**Syt17, Synaptotagmin-17, Rattus norvegicus**

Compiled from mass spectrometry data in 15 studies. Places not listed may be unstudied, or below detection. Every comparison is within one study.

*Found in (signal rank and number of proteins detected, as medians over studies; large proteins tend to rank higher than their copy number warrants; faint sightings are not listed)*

- neurointermediate lobe of pituitary | no. 1500 of 7400 (2 studies, 1100 to 1800)
- lateral septum | no. 1700 of 3800 (1 study)
- frontal cortex | no. 2300 of 5800 (2 studies, 1900 to 2700)
- cerebral cortex | no. 2000 of 3900 (1 study)
- nucleus accumbens | no. 2600 of 5900 (2 studies, 1500 to 3800)
- medial amygdala | no. 2400 of 4500 (1 study)
- medial prefrontal cortex | no. 2500 of 4500 (1 study)
- hippocampus | no. 3000 of 6400 (4 studies, 2400 to 3200)
- INS-1E cells | no. 6700 of 10000 (1 study)

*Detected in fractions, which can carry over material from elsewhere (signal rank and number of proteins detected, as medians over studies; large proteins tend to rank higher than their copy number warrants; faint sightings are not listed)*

- brain, synaptic vesicles | no. 270 of 2300 (2 studies, 220 to 320)
- frontal cortex, synaptosomes | no. 1400 of 6700 (1 study)

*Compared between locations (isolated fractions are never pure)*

- Rattus norvegicus brain; synaptic vesicle fraction vs synaptosome fraction: 12x higher (n=3)
- Rattus norvegicus INS-1E cells; membrane fraction vs total lysate: 2x higher (n=3)